**ddx39b RNA helicase in Danio rerio**

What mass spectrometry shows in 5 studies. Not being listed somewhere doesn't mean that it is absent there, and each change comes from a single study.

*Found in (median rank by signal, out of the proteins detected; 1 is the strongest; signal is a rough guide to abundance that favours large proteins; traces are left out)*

* embryo; no. 640 of 7700 (1 study)
* larva; no. 790 of 6000 (1 study)
* testis; no. 510 of 1100 (1 study)
* atrium; no. 2800 of 5300 (1 study)
* ventricle; no. 2800 of 5000 (1 study)
* larval trunk; no. 4700 of 6800 (1 study)